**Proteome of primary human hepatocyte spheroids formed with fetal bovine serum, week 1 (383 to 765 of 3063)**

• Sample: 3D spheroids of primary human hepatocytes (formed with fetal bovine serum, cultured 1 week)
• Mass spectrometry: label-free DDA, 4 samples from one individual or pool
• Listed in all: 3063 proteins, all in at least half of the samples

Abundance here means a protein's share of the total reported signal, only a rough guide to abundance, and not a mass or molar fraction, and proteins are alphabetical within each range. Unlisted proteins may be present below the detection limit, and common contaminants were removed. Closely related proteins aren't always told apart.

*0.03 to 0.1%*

| symbol | protein name |
| --- | --- |
| AASS | Alpha-aminoadipic semialdehyde synthase, mitochondrial |
| ABCD3 | ATP-binding cassette sub-family D member 3 |
| ABHD14B | Putative protein-lysine deacylase ABHD14B |
| ACAD11 | Acyl-CoA dehydrogenase family member 11 |
| ACAT2 | Acetyl-CoA acetyltransferase, cytosolic |
| ACOX2 | Peroxisomal acyl-coenzyme A oxidase 2 |
| ACSL5 | Long-chain-fatty-acid--CoA ligase 5 |
| ACSM5 | Acyl-coenzyme A synthetase ACSM5, mitochondrial |
| ACSS2 | Acetyl-coenzyme A synthetase, cytoplasmic |
| ACSS3 | Acyl-CoA synthetase short-chain family member 3, mitochondrial |
| ACTN1 | Alpha-actinin-1 |
| AGL | Glycogen debranching enzyme |
| AHCY | Adenosylhomocysteinase |
| AHCYL1 | S-adenosylhomocysteine hydrolase-like protein 1 |
| AHNAK | Neuroblast differentiation-associated protein AHNAK |
| AHSA1 | Activator of 90 kDa heat shock protein ATPase homolog 1 |
| ALDH3A2 | Aldehyde dehydrogenase family 3 member A2 |
| ALDH5A1 | Succinate-semialdehyde dehydrogenase, mitochondrial |
| ALDOA | Fructose-bisphosphate aldolase A |
| ANPEP | Aminopeptidase N |
| AP3B1 | AP-3 complex subunit beta-1 |
| APCS | Serum amyloid P-component |
| APMAP | Adipocyte plasma membrane-associated protein |
| APOA5 | Apolipoprotein A-V |
| ARF1 | ADP-ribosylation factor 1 |
| ARL8A | ADP-ribosylation factor-like protein 8A |
| ATP1B1 | Sodium/potassium-transporting ATPase subunit beta-1 |
| ATP5ME | ATP synthase F(0) complex subunit e, mitochondrial |
| ATP5MK | ATP synthase F(0) complex subunit k, mitochondrial |
| BCAP31 | B-cell receptor-associated protein 31 |
| C3 | Complement C3 |
| C4B | Complement C4-B |
| CAP1 | Adenylyl cyclase-associated protein 1 |
| CAPZA2 | F-actin-capping protein subunit alpha-2 |
| CARHSP1 | Calcium-regulated heat-stable protein 1 |
| CBR3 | Carbonyl reductase [NADPH] 3 |
| CBS | Cystathionine beta-synthase |
| CCT2 | T-complex protein 1 subunit beta |
| CCT4 | T-complex protein 1 subunit delta |
| CCT5 | T-complex protein 1 subunit epsilon |
| CCT6A | T-complex protein 1 subunit zeta |
| CERS2 | Ceramide synthase 2 |
| COX5A | Cytochrome c oxidase subunit 5A, mitochondrial |
| COX7A2 | Cytochrome c oxidase subunit 7A2, mitochondrial |
| CPT1A | Carnitine O-palmitoyltransferase 1, liver isoform |
| CPT2 | Carnitine O-palmitoyltransferase 2, mitochondrial |
| CRAT | Carnitine O-acetyltransferase |
| CRYL1 | Lambda-crystallin homolog |
| CS | Citrate synthase, mitochondrial |
| CSTB | Cystatin-B |
| CTSL | Procathepsin L |
| CTSZ | Cathepsin Z |
| CUTA | Protein CutA |
| CYP27A1 | Sterol 26-hydroxylase, mitochondrial |
| CYP2C8 | Cytochrome P450 2C8 |
| CYP3A7 | Cytochrome P450 3A7 |
| DDOST | Dolichyl-diphosphooligosaccharide--protein glycosyltransferase 48 kDa subunit |
| DDX39B | Spliceosome RNA helicase DDX39B |
| DENND5A | DENN domain-containing protein 5A |
| DHRS1 | Dehydrogenase/reductase SDR family member 1 |
| DHRS4 | Dehydrogenase/reductase SDR family member 4 |
| DHRS7 | Dehydrogenase/reductase SDR family member 7 |
| DHTKD1 | 2-oxoadipate dehydrogenase complex component E1 |
| DMGDH | Dimethylglycine dehydrogenase, mitochondrial |
| DPYS | Dihydropyrimidinase |
| DSTN | Destrin |
| ECI1 | Enoyl-CoA delta isomerase 1, mitochondrial |
| EEA1 | Early endosome antigen 1 |
| EEF1D | Elongation factor 1-delta |
| EIF6 | Eukaryotic translation initiation factor 6 |
| ENO3 | Beta-enolase |
| ENTPD5 | Nucleoside diphosphate phosphatase ENTPD5 |
| EPB41 | Protein 4.1 |
| ERP29 | Endoplasmic reticulum resident protein 29 |
| FAHD1 | Oxaloacetate tautomerase FAHD1, mitochondrial |
| FAHD2A/FAHD2B | Oxaloacetate tautomerase FAHD2A, mitochondrial |
| FBL | rRNA 2'-O-methyltransferase fibrillarin |
| FGL1 | Fibrinogen-like protein 1 |
| FKBP1A | Peptidyl-prolyl cis-trans isomerase FKBP1A |
| FKBP2 | Peptidyl-prolyl cis-trans isomerase FKBP2 |
| FMO5 | Flavin-containing monooxygenase 5 |
| GALK1 | Galactokinase |
| GAMT | Guanidinoacetate N-methyltransferase |
| GCDH | Glutaryl-CoA dehydrogenase, mitochondrial |
| GLO1 | Lactoylglutathione lyase |
| GLRX3 | Glutaredoxin-3 |
| GNAI2 | Guanine nucleotide-binding protein G(i) subunit alpha-2 |
| GNB1 | Guanine nucleotide-binding protein G(I)/G(S)/G(T) subunit beta-1 |
| GPD1 | Glycerol-3-phosphate dehydrogenase [NAD(+)], cytoplasmic |
| GSR | Glutathione reductase, mitochondrial |
| GSTT1 | Glutathione S-transferase theta-1 |
| GSTZ1 | Maleylacetoacetate isomerase |
| GTF2I | General transcription factor II-I |
| GYS2 | Glycogen [starch] synthase, liver |
| HDGF | Hepatoma-derived growth factor |
| HLA-A | HLA class I histocompatibility antigen, A alpha chain |
| HNMT | Histamine N-methyltransferase |
| HNRNPA3 | Heterogeneous nuclear ribonucleoprotein A3 |
| HNRNPD | Heterogeneous nuclear ribonucleoprotein D0 |
| HNRNPF | Heterogeneous nuclear ribonucleoprotein F |
| HNRNPH1 | Heterogeneous nuclear ribonucleoprotein H |
| HNRNPL | Heterogeneous nuclear ribonucleoprotein L |
| HNRNPM | Heterogeneous nuclear ribonucleoprotein M |
| HNRNPU | Heterogeneous nuclear ribonucleoprotein U |
| HSD17B11 | Estradiol 17-beta-dehydrogenase 11 |
| HSD17B12 | Very-long-chain 3-oxoacyl-CoA reductase |
| HYOU1 | Hypoxia up-regulated protein 1 |
| IMMT | MICOS complex subunit MIC60 |
| KHK | Ketohexokinase |
| LACTB2 | Endoribonuclease LACTB2 |
| LAMP1 | Lysosome-associated membrane glycoprotein 1 |
| LAP3 | Cytosol aminopeptidase |
| LASP1 | LIM and SH3 domain protein 1 |
| LDHD | Probable D-lactate dehydrogenase, mitochondrial |
| LMAN2 | Vesicular integral-membrane protein VIP36 |
| LONP1 | Lon protease homolog, mitochondrial |
| LRPPRC | Leucine-rich PPR motif-containing protein, mitochondrial |
| MAGOH/MAGOHB | Protein mago nashi homolog |
| MATR3 | Matrin-3 |
| MCCC1 | Methylcrotonoyl-CoA carboxylase subunit alpha, mitochondrial |
| MDH1 | Malate dehydrogenase, cytoplasmic |
| MGLL | Monoglyceride lipase |
| MPDU1 | Mannose-P-dolichol utilization defect 1 protein |
| MTHFD1 | C-1-tetrahydrofolate synthase, cytoplasmic |
| MYH14 | Myosin-14 |
| MYO1B | Unconventional myosin-Ib |
| NADK2 | NAD kinase 2, mitochondrial |
| NAMPT | Nicotinamide phosphoribosyltransferase |
| NCL | Nucleolin |
| NDUFA10 | NADH dehydrogenase [ubiquinone] 1 alpha subcomplex subunit 10, mitochondrial |
| NDUFA4 | Cytochrome c oxidase subunit NDUFA4 |
| NDUFAB1 | Acyl carrier protein, mitochondrial |
| NDUFS1 | NADH-ubiquinone oxidoreductase 75 kDa subunit, mitochondrial |
| NDUFV1 | NADH dehydrogenase [ubiquinone] flavoprotein 1, mitochondrial |
| NIT2 | Omega-amidase NIT2 |
| NONO | Non-POU domain-containing octamer-binding protein |
| NSDHL | Sterol-4-alpha-carboxylate 3-dehydrogenase, decarboxylating |
| OCIAD2 | OCIA domain-containing protein 2 |
| OLA1 | Obg-like ATPase 1 |
| OSTC | Oligosaccharyltransferase complex subunit OSTC |
| OXA1L | Mitochondrial inner membrane protein OXA1L |
| PA2G4 | Proliferation-associated protein 2G4 |
| PABPC1/PABPC3 | Polyadenylate-binding protein 1 |
| PAFAH1B2 | Platelet-activating factor acetylhydrolase IB subunit alpha2 |
| PAH | Phenylalanine-4-hydroxylase |
| PCYOX1 | Prenylcysteine oxidase 1 |
| PDIA4 | Protein disulfide-isomerase A4 |
| PDLIM1 | PDZ and LIM domain protein 1 |
| PGD | 6-phosphogluconate dehydrogenase, decarboxylating |
| PHGDH | D-3-phosphoglycerate dehydrogenase |
| PIPOX | Peroxisomal sarcosine oxidase |
| PKLR | Pyruvate kinase PKLR |
| PLEC | Plectin |
| PLS3 | Plastin-3 |
| PMPCA | Mitochondrial-processing peptidase subunit alpha |
| PON1 | Serum paraoxonase/arylesterase 1 |
| PON2 | Serum paraoxonase/arylesterase 2 |
| PPA1 | Inorganic pyrophosphatase |
| PPA2 | Inorganic pyrophosphatase 2, mitochondrial |
| PPP2R1A | Serine/threonine-protein phosphatase 2A 65 kDa regulatory subunit A alpha isoform |
| PRKCSH | Glucosidase 2 subunit beta |
| PRKDC | DNA-dependent protein kinase catalytic subunit |
| PSAP | Prosaposin |
| PSMA2 | Proteasome subunit alpha type-2 |
| PSMA3 | Proteasome subunit alpha type-3 |
| PSMA4 | Proteasome subunit alpha type-4 |
| PSMA5 | Proteasome subunit alpha type-5 |
| PSMA6 | Proteasome subunit alpha type-6 |
| PSMA7 | Proteasome subunit alpha type-7 |
| PSMB3 | Proteasome subunit beta type-3 |
| PTGES3 | Prostaglandin E synthase 3 |
| PYGL | Glycogen phosphorylase, liver form |
| QPRT | Nicotinate-nucleotide pyrophosphorylase [carboxylating] |
| RAB10 | Ras-related protein Rab-10 |
| RAB11B | Ras-related protein Rab-11B |
| RAB6A | Ras-related protein Rab-6A |
| RAN | GTP-binding nuclear protein Ran |
| REEP5 | Receptor expression-enhancing protein 5 |
| RPL10A | Large ribosomal subunit protein uL1 |
| RPL11 | Large ribosomal subunit protein uL5 |
| RPL13 | Large ribosomal subunit protein eL13 |
| RPL14 | Large ribosomal subunit protein eL14 |
| RPL17 | Large ribosomal subunit protein uL22 |
| RPL18 | Large ribosomal subunit protein eL18 |
| RPL21 | Large ribosomal subunit protein eL21 |
| RPL22 | Large ribosomal subunit protein eL22 |
| RPL23A | Large ribosomal subunit protein uL23 |
| RPL27 | Large ribosomal subunit protein eL27 |
| RPL27A | Large ribosomal subunit protein uL15 |
| RPL34 | Large ribosomal subunit protein eL34 |
| RPL38 | Large ribosomal subunit protein eL38 |
| RPL4 | Large ribosomal subunit protein uL4 |
| RPL5 | Large ribosomal subunit protein uL18 |
| RPL6 | Large ribosomal subunit protein eL6 |
| RPL7A | Large ribosomal subunit protein eL8 |
| RPL9 | Large ribosomal subunit protein uL6 |
| RPS11 | Small ribosomal subunit protein uS17 |
| RPS12 | Small ribosomal subunit protein eS12 |
| RPS14 | Small ribosomal subunit protein uS11 |
| RPS15A | Small ribosomal subunit protein uS8 |
| RPS18 | Small ribosomal subunit protein uS13 |
| RPS23 | Small ribosomal subunit protein uS12 |
| RPS24 | Small ribosomal subunit protein eS24 |
| RPS25 | Small ribosomal subunit protein eS25 |
| RPS28 | Small ribosomal subunit protein eS28 |
| RPS3 | Small ribosomal subunit protein uS3 |
| RPS4X | Small ribosomal subunit protein eS4, X isoform |
| RPS6 | Small ribosomal subunit protein eS6 |
| RPS8 | Small ribosomal subunit protein eS8 |
| RPS9 | Small ribosomal subunit protein uS4 |
| RRBP1 | Ribosome-binding protein 1 |
| RTN3 | Reticulon-3 |
| RTN4 | Reticulon-4 |
| SAA4 | Serum amyloid A-4 protein |
| SEC23A | Protein transport protein Sec23A |
| SEC31A | Protein transport protein Sec31A |
| SFXN1 | Sideroflexin-1 |
| SLC25A20 | Mitochondrial carnitine/acylcarnitine carrier protein |
| SLC27A2 | Long-chain fatty acid transport protein 2 |
| SLC33A1 | Acetyl-coenzyme A transporter 1 |
| SND1 | Staphylococcal nuclease domain-containing protein 1 |
| SNTB1 | Beta-1-syntrophin |
| SPR | Sepiapterin reductase |
| SPTBN1 | Spectrin beta chain, non-erythrocytic 1 |
| SSR1 | Translocon-associated protein subunit alpha |
| STBD1 | Starch-binding domain-containing protein 1 |
| STOML2 | Stomatin-like protein 2, mitochondrial |
| STT3A | Dolichyl-diphosphooligosaccharide--protein glycosyltransferase subunit STT3A |
| TACO1 | Translational activator of cytochrome c oxidase 1 |
| TGFBI | Transforming growth factor-beta-induced protein ig-h3 |
| TLN1 | Talin-1 |
| TMED5 | Transmembrane emp24 domain-containing protein 5 |
| TMED7 | Transmembrane emp24 domain-containing protein 7 |
| TMED9 | Transmembrane emp24 domain-containing protein 9 |
| TMEM256 | Transmembrane protein 256 |
| TPM1 | Tropomyosin alpha-1 chain |
| TTC38 | Tetratricopeptide repeat protein 38 |
| TUBA1C | Tubulin alpha-1C chain |
| TUBA4A | Tubulin alpha-4A chain |
| TUBB2B | Tubulin beta-2B chain |
| TXNDC17 | Thioredoxin domain-containing protein 17 |
| TXNDC5 | Thioredoxin domain-containing protein 5 |
| TXNRD1 | Thioredoxin reductase 1, cytoplasmic |
| UBA1 | Ubiquitin-like modifier-activating enzyme 1 |
| UPB1 | Beta-ureidopropionase |
| UQCR10 | Cytochrome b-c1 complex subunit 9 |
| UQCRFS1/UQCRFS1P1 | Cytochrome b-c1 complex subunit Rieske, mitochondrial |
| UQCRQ | Cytochrome b-c1 complex subunit 8 |
| VDAC3 | Non-selective voltage-gated ion channel VDAC3 |
| VNN1 | Pantetheinase |
| WDR1 | WD repeat-containing protein 1 |
| XRCC6 | X-ray repair cross-complementing protein 6 |
| YWHAB | 14-3-3 protein beta/alpha |
| YWHAG | 14-3-3 protein gamma |
| YWHAQ | 14-3-3 protein theta |

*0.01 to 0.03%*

| symbol | protein |
| --- | --- |
| ACLY | ATP-citrate synthase |
| ACSF2 | Medium-chain acyl-CoA ligase ACSF2, mitochondrial |
| ACTR3 | Actin-related protein 3 |
| ADHFE1 | Hydroxyacid-oxoacid transhydrogenase, mitochondrial |
| AGK | Acylglycerol kinase, mitochondrial |
| AK1 | Adenylate kinase isoenzyme 1 |
| ANXA1 | Annexin A1 |
| APOL2 | Apolipoprotein L2 |
| ARPC2 | Actin-related protein 2/3 complex subunit 2 |
| ASGR2 | Asialoglycoprotein receptor 2 |
| ATP1A1 | Sodium/potassium-transporting ATPase subunit alpha-1 |
| BANF1 | Barrier-to-autointegration factor |
| BDH2 | Dehydrogenase/reductase SDR family member 6 |
| BID | BH3-interacting domain death agonist |
| CAPN1 | Calpain-1 catalytic subunit |
| CCT3 | T-complex protein 1 subunit gamma |
| CCT7 | T-complex protein 1 subunit eta |
| CCT8 | T-complex protein 1 subunit theta |
| CISD1 | CDGSH iron-sulfur domain-containing protein 1 |
| CKAP4 | Cytoskeleton-associated protein 4 |
| CLIC1 | Chloride intracellular channel protein 1 |
| COPB1 | Coatomer subunit beta |
| COPE | Coatomer subunit epsilon |
| CORO1C | Coronin-1C |
| CTNNA1 | Catenin alpha-1 |
| CYP4A11 | Cytochrome P450 4A11 |
| DDAH1 | N(G),N(G)-dimethylarginine dimethylaminohydrolase 1 |
| DDX17 | Probable ATP-dependent RNA helicase DDX17 |
| DHCR7 | 7-dehydrocholesterol reductase |
| DNAJA3 | DnaJ homolog subfamily A member 3, mitochondrial |
| DPYSL2 | Dihydropyrimidinase-related protein 2 |
| DSP | Desmoplakin |
| ECHDC2 | Enoyl-CoA hydratase domain-containing protein 2, mitochondrial |
| EI24 | Etoposide-induced protein 2.4 homolog |
| EIF2S3/EIF2S3B | Eukaryotic translation initiation factor 2 subunit 3 |
| EIF3A | Eukaryotic translation initiation factor 3 subunit A |
| EIF3C/EIF3CL | Eukaryotic translation initiation factor 3 subunit C |
| EPS8L2 | Epidermal growth factor receptor kinase substrate 8-like protein 2 |
| ERH | Enhancer of rudimentary homolog |
| ESYT1 | Extended synaptotagmin-1 |
| ETHE1 | Persulfide dioxygenase ETHE1, mitochondrial |
| FDPS | Farnesyl pyrophosphate synthase |
| FIS1 | Mitochondrial fission 1 protein |
| GALE | UDP-glucose 4-epimerase |
| GARS1 | Glycine--tRNA ligase |
| GBP1 | Guanylate-binding protein 1 |
| GGH | Gamma-glutamyl hydrolase |
| GPT | Alanine aminotransferase 1 |
| GUSB | Beta-glucuronidase |
| H1-0 | Histone H1.0 |
| HAAO | 3-hydroxyanthranilate 3,4-dioxygenase |
| HAGH | Hydroxyacylglutathione hydrolase, mitochondrial |
| HAL | Histidine ammonia-lyase |
| HDLBP | Vigilin |
| HEBP1 | Heme-binding protein 1 |
| HIGD1A | HIG1 domain family member 1A, mitochondrial |
| HNRNPR | Heterogeneous nuclear ribonucleoprotein R |
| IARS2 | Isoleucine--tRNA ligase, mitochondrial |
| IDI1 | Isopentenyl-diphosphate Delta-isomerase 1 |
| IGFBP1 | Insulin-like growth factor-binding protein 1 |
| ISOC1 | Isochorismatase domain-containing protein 1 |
| ITGB1 | Integrin beta-1 |
| KYNU | Kynureninase |
| LYPLA2 | Acyl-protein thioesterase 2 |
| MACROH2A1 | Core histone macro-H2A.1 |
| MAP2K1 | Dual specificity mitogen-activated protein kinase kinase 1 |
| MCCC2 | Methylcrotonoyl-CoA carboxylase beta chain, mitochondrial |
| MGST2 | Microsomal glutathione S-transferase 2 |
| MPC2 | Mitochondrial pyruvate carrier 2 |
| MTARC2 | Mitochondrial amidoxime reducing component 2 |
| MVP | Major vault protein |
| MYO1C | Unconventional myosin-Ic |
| NANS | N-acetylneuraminate-9-phosphate synthase |
| NDUFA13 | NADH dehydrogenase [ubiquinone] 1 alpha subcomplex subunit 13 |
| NDUFA9 | NADH dehydrogenase [ubiquinone] 1 alpha subcomplex subunit 9, mitochondrial |
| NME1 | Nucleoside diphosphate kinase A |
| NUDT5 | ADP-sugar pyrophosphatase |
| NUTF2 | Nuclear transport factor 2 |
| OGDH | 2-oxoglutarate dehydrogenase complex component E1 |
| PAPSS2 | Bifunctional 3'-phosphoadenosine 5'-phosphosulfate synthase 2 |
| PCBD1 | Pterin-4-alpha-carbinolamine dehydratase |
| PCBP2 | Poly(rC)-binding protein 2 |
| PCCA | Propionyl-CoA carboxylase alpha chain, mitochondrial |
| PCCB | Propionyl-CoA carboxylase beta chain, mitochondrial |
| PECR | Peroxisomal trans-2-enoyl-CoA reductase |
| PNPO | Pyridoxine-5'-phosphate oxidase |
| PSMA1 | Proteasome subunit alpha type-1 |
| PSMB1 | Proteasome subunit beta type-1 |
| PSMB2 | Proteasome subunit beta type-2 |
| PSMB7 | Proteasome subunit beta type-7 |
| PSMC3 | 26S proteasome regulatory subunit 6A |
| PSMD1 | 26S proteasome non-ATPase regulatory subunit 1 |
| PSMD8 | 26S proteasome non-ATPase regulatory subunit 8 |
| QDPR | Dihydropteridine reductase |
| RAB5C | Ras-related protein Rab-5C |
| RARS1 | Arginine--tRNA ligase, cytoplasmic |
| RBP4 | Retinol-binding protein 4 |
| RETSAT | All-trans-retinol 13,14-reductase |
| RPL26L1/RPL26 | Ribosomal protein uL24-like |
| RPL28 | Large ribosomal subunit protein eL28 |
| RPL35 | Large ribosomal subunit protein uL29 |
| RPS19 | Small ribosomal subunit protein eS19 |
| RPS27L | Ribosomal protein eS27-like |
| SCARB2 | Lysosome membrane protein 2 |
| SCD | Stearoyl-CoA desaturase |
| SDSL | Serine dehydratase-like |
| SEC61B | Protein transport protein Sec61 subunit beta |
| SERPINA1 | Alpha-1-antitrypsin |
| SFPQ | Splicing factor, proline- and glutamine-rich |
| SKP1 | S-phase kinase-associated protein 1 |
| SLC25A4 | ADP/ATP translocase 1 |
| SQOR | Sulfide:quinone oxidoreductase, mitochondrial |
| SSBP1 | Single-stranded DNA-binding protein, mitochondrial |
| SURF4 | Surfeit locus protein 4 |
| TARDBP | TAR DNA-binding protein 43 |
| TARS1 | Threonine--tRNA ligase 1, cytoplasmic |
| TCP1 | T-complex protein 1 subunit alpha |
| TFG | Protein TFG |
| TMED2 | Transmembrane emp24 domain-containing protein 2 |
| TMT1B | Thiol S-methyltransferase TMT1B |
| TOLLIP | Toll-interacting protein |
| TTR | Transthyretin |
| TXNRD2 | Thioredoxin reductase 2, mitochondrial |
| UBE2L3/UBE2L5 | Ubiquitin-conjugating enzyme E2 L3 |
| UQCRB | Cytochrome b-c1 complex subunit 7 |
| VAPA | Vesicle-associated membrane protein-associated protein A |
| XRCC5 | X-ray repair cross-complementing protein 5 |
| YARS1 | Tyrosine--tRNA ligase, cytoplasmic |